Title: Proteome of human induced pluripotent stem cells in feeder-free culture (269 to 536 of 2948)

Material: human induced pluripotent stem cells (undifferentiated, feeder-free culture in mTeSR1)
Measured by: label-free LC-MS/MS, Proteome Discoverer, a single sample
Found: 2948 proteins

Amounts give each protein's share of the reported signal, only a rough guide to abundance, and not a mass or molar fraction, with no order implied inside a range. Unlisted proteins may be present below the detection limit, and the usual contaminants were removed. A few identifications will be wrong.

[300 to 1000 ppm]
gene	name
AARS1	Alanine--tRNA ligase, cytoplasmic
ACAT2	Acetyl-CoA acetyltransferase, cytosolic
ACO2	Aconitate hydratase, mitochondrial
ACOT7	Cytosolic acyl coenzyme A thioester hydrolase
AK4	Adenylate kinase 4, mitochondrial
ANP32A	Acidic leucine-rich nuclear phosphoprotein 32 family member A
ANXA5	Annexin A5
APOE	Apolipoprotein E
ATP5PD	ATP synthase peripheral stalk subunit d, mitochondrial
BSG	Basigin
BTF3	Transcription factor BTF3
BUB3	Mitotic checkpoint protein BUB3
CACYBP	Calcyclin-binding protein
CAD	Multifunctional protein CAD
CANX	Calnexin
CAPRIN1	Caprin-1
CAPZA1	F-actin-capping protein subunit alpha-1
CAPZB	F-actin-capping protein subunit beta
CBR1	Carbonyl reductase [NADPH] 1
CBS	Cystathionine beta-synthase
CBX3	Chromobox protein homolog 3
CCAR2	Cell cycle and apoptosis regulator protein 2
CDK1	Cyclin-dependent kinase 1
CHD4	Chromodomain-helicase-DNA-binding protein 4
CKAP4	Cytoskeleton-associated protein 4
CKB	Creatine kinase B-type
CLIC1	Chloride intracellular channel protein 1
CNDP2	Cytosolic non-specific dipeptidase
CNN2	Calponin-2
COPA	Coatomer subunit alpha
COX5A	Cytochrome c oxidase subunit 5A, mitochondrial
COX5B	Cytochrome c oxidase subunit 5B, mitochondrial
CRMP1	Dihydropyrimidinase-related protein 1
CSDE1	Cold shock domain-containing protein E1
CSE1L	Exportin-2
CTNNA1	Catenin alpha-1
CTSC	Dipeptidyl peptidase 1
CYCS	Cytochrome c
DARS1	Aspartate--tRNA ligase, cytoplasmic
DBN1	Drebrin
DDOST	Dolichyl-diphosphooligosaccharide--protein glycosyltransferase 48 kDa subunit
DDX3X	ATP-dependent RNA helicase DDX3X
DPPA4	Developmental pluripotency-associated protein 4
EEF1B2	Elongation factor 1-beta
EFTUD2	116 kDa U5 small nuclear ribonucleoprotein component
EIF2S3	Eukaryotic translation initiation factor 2 subunit 3
EIF3CL	Eukaryotic translation initiation factor 3 subunit C-like protein
EIF3F	Eukaryotic translation initiation factor 3 subunit F
EIF3I	Eukaryotic translation initiation factor 3 subunit I
EIF4A3	Eukaryotic initiation factor 4A-III
EIF4B	Eukaryotic translation initiation factor 4B
EIF4G1	Eukaryotic translation initiation factor 4 gamma 1
EPRS1	Bifunctional glutamate/proline--tRNA ligase
FADS2	Acyl-CoA 6-desaturase
FAU	Ubiquitin-like FUBI-ribosomal protein eS30 fusion protein
FKBP3	Peptidyl-prolyl cis-trans isomerase FKBP3
FUBP3	Far upstream element-binding protein 3
GARS1	Glycine--tRNA ligase
GART	Trifunctional purine biosynthetic protein adenosine-3
GDI1	Rab GDP dissociation inhibitor alpha
GLUD1	Glutamate dehydrogenase 1, mitochondrial
GMPS	GMP synthase [glutamine-hydrolyzing]
HADHA	Trifunctional enzyme subunit alpha, mitochondrial
HDAC2	Histone deacetylase 2
HDLBP	Vigilin
HINT1	Adenosine 5'-monophosphoramidase HINT1
HK1	Hexokinase-1
HMGB3	High mobility group protein B3
HMGCS1	Hydroxymethylglutaryl-CoA synthase, cytoplasmic
HNRNPA0	Heterogeneous nuclear ribonucleoprotein A0
HNRNPA3	Heterogeneous nuclear ribonucleoprotein A3
HNRNPDL	Heterogeneous nuclear ribonucleoprotein D-like
HSD17B10	3-hydroxyacyl-CoA dehydrogenase type-2
HSPB1	Heat shock protein beta-1
HSPH1	Heat shock protein 105 kDa
IGF2BP3	Insulin-like growth factor 2 mRNA-binding protein 3
IMMT	MICOS complex subunit MIC60
ITGB1	Integrin beta-1
KRT19	Keratin, type I cytoskeletal 19
LARS1	Leucine--tRNA ligase, cytoplasmic
LDHA	L-lactate dehydrogenase A chain
LMNB2	Lamin-B2
LRRC59	Leucine-rich repeat-containing protein 59
MACROH2A1	Core histone macro-H2A.1
MAP1B	Microtubule-associated protein 1B
MAPRE1	Microtubule-associated protein RP/EB family member 1
MAT2A	S-adenosylmethionine synthase isoform type-2
MCM3	DNA replication licensing factor MCM3
MCM4	DNA replication licensing factor MCM4
MCM6	DNA replication licensing factor MCM6
MSH2	DNA mismatch repair protein Msh2
NAP1L1	Nucleosome assembly protein 1-like 1
NARS1	Asparagine--tRNA ligase, cytoplasmic
NIPSNAP1	Protein NipSnap homolog 1
NOP2	28S rRNA (cytosine(4447)-C(5))-methyltransferase
NOP56	Nucleolar protein 56
NUDC	Nuclear migration protein nudC
NUMA1	Nuclear mitotic apparatus protein 1
OAT	Ornithine aminotransferase, mitochondrial
PA2G4	Proliferation-associated protein 2G4
PARK7	Parkinson disease protein 7
PCBP2	Poly(rC)-binding protein 2
PDHB	Pyruvate dehydrogenase E1 component subunit beta, mitochondrial
PFAS	Phosphoribosylformylglycinamidine synthase
PPP2R1A	Serine/threonine-protein phosphatase 2A 65 kDa regulatory subunit A alpha isoform
PRKCSH	Glucosidase 2 subunit beta
PRPF8	Pre-mRNA-processing-splicing factor 8
PSMA1	Proteasome subunit alpha type-1
PSMA2	Proteasome subunit alpha type-2
PSMA3	Proteasome subunit alpha type-3
PSMA5	Proteasome subunit alpha type-5
PSMA6	Proteasome subunit alpha type-6
PSMB6	Proteasome subunit beta type-6
PSMC2	26S proteasome regulatory subunit 7
PSMC3	26S proteasome regulatory subunit 6A
PSMC4	26S proteasome regulatory subunit 6B
PSMC6	26S proteasome regulatory subunit 10B
PSMD11	26S proteasome non-ATPase regulatory subunit 11
PSMD2	26S proteasome non-ATPase regulatory subunit 2
PSPC1	Paraspeckle component 1
PUF60	Poly(U)-binding-splicing factor PUF60
RAB11B	Ras-related protein Rab-11B
RAB1A	Ras-related protein Rab-1A
RALY	RNA-binding protein Raly
RANBP1	Ran-specific GTPase-activating protein
RANBP2	E3 SUMO-protein ligase RanBP2
RANGAP1	Ran GTPase-activating protein 1
RBBP4	Histone-binding protein RBBP4
RPL10	Large ribosomal subunit protein uL16
RPL18A	Large ribosomal subunit protein eL20
RPL28	Large ribosomal subunit protein eL28
RPL30	Large ribosomal subunit protein eL30
RPL32	Large ribosomal subunit protein eL32
RPL34	Large ribosomal subunit protein eL34
RPL35A	Large ribosomal subunit protein eL33
RPL36	Large ribosomal subunit protein eL36
RPL39	Large ribosomal subunit protein eL39
RPN2	Dolichyl-diphosphooligosaccharide--protein glycosyltransferase subunit 2
RPS12	Small ribosomal subunit protein eS12
RPS15	Small ribosomal subunit protein uS19
RPS17	Small ribosomal subunit protein eS17
RPS21	Small ribosomal subunit protein eS21
RPS23	Small ribosomal subunit protein uS12
RPS24	Small ribosomal subunit protein eS24
RPS26	Small ribosomal subunit protein eS26
RPS27	Small ribosomal subunit protein eS27
RPS28	Small ribosomal subunit protein eS28
RPS29	Small ribosomal subunit protein uS14
RPS5	Small ribosomal subunit protein uS7
RRBP1	Ribosome-binding protein 1
RSL1D1	Ribosomal L1 domain-containing protein 1
RTCB	RNA-splicing ligase RtcB homolog
SALL2	Sal-like protein 2
SARNP	SAP domain-containing ribonucleoprotein
SEPTIN2	Septin-2
SEPTIN9	Septin-9
SF3A1	Splicing factor 3A subunit 1
SF3B1	Splicing factor 3B subunit 1
SLC25A3	Solute carrier family 25 member 3
SLC2A3	Solute carrier family 2, facilitated glucose transporter member 3
SLIRP	SRA stem-loop-interacting RNA-binding protein, mitochondrial
SMARCA5	SWI/SNF-related matrix-associated actin-dependent regulator of chromatin subfamily A member 5
SMARCC1	SWI/SNF complex subunit SMARCC1
SNRNP200	U5 small nuclear ribonucleoprotein 200 kDa helicase
SNRPB	Small nuclear ribonucleoprotein-associated proteins B and B'
SNRPD1	Small nuclear ribonucleoprotein Sm D1
SNU13	NHP2-like protein 1
SRP9	Signal recognition particle 9 kDa protein
SRRM2	Serine/arginine repetitive matrix protein 2
SRSF2	Serine/arginine-rich splicing factor 2
SRSF4	Serine/arginine-rich splicing factor 4
SRSF6	Serine/arginine-rich splicing factor 6
SSB	Lupus La protein
ST13	Hsc70-interacting protein
STRAP	Serine-threonine kinase receptor-associated protein
SUMO1	Small ubiquitin-related modifier 1
SUMO3	Small ubiquitin-related modifier 3
SUPT16H	FACT complex subunit SPT16
SYNCRIP	Heterogeneous nuclear ribonucleoprotein Q
TARDBP	TAR DNA-binding protein 43
TARS1	Threonine--tRNA ligase 1, cytoplasmic
TBCA	Tubulin-specific chaperone A
TCOF1	Treacle protein
THRAP3	Thyroid hormone receptor-associated protein 3
TLN1	Talin-1
TMPO	Lamina-associated polypeptide 2, isoform alpha
TOP1	DNA topoisomerase 1
TPR	Nucleoprotein TPR
TUBB2B	Tubulin beta-2B chain
TUBB3	Tubulin beta-3 chain
UQCRC1	Cytochrome b-c1 complex subunit 1, mitochondrial
UQCRC2	Cytochrome b-c1 complex subunit 2, mitochondrial
VARS1	Valine--tRNA ligase
VAT1	Synaptic vesicle membrane protein VAT-1 homolog
VIM	Vimentin
YWHAG	14-3-3 protein gamma
YWHAZ	14-3-3 protein zeta/delta

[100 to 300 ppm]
gene	protein name
ACACA	Acetyl-CoA carboxylase 1
ACTL6A	Actin-like protein 6A
ADAR	Double-stranded RNA-specific adenosine deaminase
AIFM1	Apoptosis-inducing factor 1, mitochondrial
AKR1A1	Aldo-keto reductase family 1 member A1
ALPL	Alkaline phosphatase, tissue-nonspecific isozyme
APRT	Adenine phosphoribosyltransferase
ATP2A2	Sarcoplasmic/endoplasmic reticulum calcium ATPase 2
ATP5F1C	ATP synthase F(1) complex subunit gamma, mitochondrial
CALD1	Caldesmon
CLDN6	Claudin-6
COX4I1	Cytochrome c oxidase subunit 4 isoform 1, mitochondrial
CTNNB1	Catenin beta-1
CTNND1	Catenin delta-1
DDB1	DNA damage-binding protein 1
DDX1	ATP-dependent RNA helicase DDX1
DNAJA1	DnaJ homolog subfamily A member 1
EIF3B	Eukaryotic translation initiation factor 3 subunit B
EIF3D	Eukaryotic translation initiation factor 3 subunit D
EIF4H	Eukaryotic translation initiation factor 4H
EIF6	Eukaryotic translation initiation factor 6
FKBP1A	Peptidyl-prolyl cis-trans isomerase FKBP1A
GNAI2	Guanine nucleotide-binding protein G(i) subunit alpha-2
HCFC1	Host cell factor 1
IARS1	Isoleucine--tRNA ligase, cytoplasmic
JPT1	Jupiter microtubule associated homolog 1
JPT2	Jupiter microtubule associated homolog 2
LRRC47	Leucine-rich repeat-containing protein 47
MAP4	Microtubule-associated protein 4
MARS1	Methionine--tRNA ligase, cytoplasmic
MRPL12	Large ribosomal subunit protein bL12m
MRPL16	Large ribosomal subunit protein uL16m
MSH6	DNA mismatch repair protein Msh6
NHERF1	Na(+)/H(+) exchange regulatory cofactor NHE-RF1
NOLC1	Nucleolar and coiled-body phosphoprotein 1
NOP58	Nucleolar protein 58
NPEPPS	Puromycin-sensitive aminopeptidase
NUDT21	Cleavage and polyadenylation specificity factor subunit 5
PDCD11	Protein RRP5 homolog
PDLIM1	PDZ and LIM domain protein 1
PLD3	5'-3' exonuclease PLD3
PLEC	Plectin
PPA1	Inorganic pyrophosphatase
PRDX4	Peroxiredoxin-4
PSMA7	Proteasome subunit alpha type-7
PSMB1	Proteasome subunit beta type-1
PSMB4	Proteasome subunit beta type-4
PSMC1	26S proteasome regulatory subunit 4
PSMC5	26S proteasome regulatory subunit 8
QARS1	Glutamine--tRNA ligase
RAB7A	Ras-related protein Rab-7a
RARS1	Arginine--tRNA ligase, cytoplasmic
RBM4	RNA-binding protein 4
RPL9	Large ribosomal subunit protein uL6
SAFB	Scaffold attachment factor B1
SEPHS1	Selenide, water dikinase 1
SNRNP70	U1 small nuclear ribonucleoprotein 70 kDa
SNRPA1	U2 small nuclear ribonucleoprotein A'
SNRPD2	Small nuclear ribonucleoprotein Sm D2
SNRPE	Small nuclear ribonucleoprotein E
SOD1	Superoxide dismutase [Cu-Zn]
SRP14	Signal recognition particle 14 kDa protein
SRSF9	Serine/arginine-rich splicing factor 9
TMED10	Transmembrane emp24 domain-containing protein 10
TPM3	Tropomyosin alpha-3 chain
TRA2B	Transformer-2 protein homolog beta
TRIM71	E3 ubiquitin-protein ligase TRIM71
TXNDC5	Thioredoxin domain-containing protein 5
UBE2V1	Ubiquitin-conjugating enzyme E2 variant 1
UPF1	Regulator of nonsense transcripts 1
XRN2	5'-3' exoribonuclease 2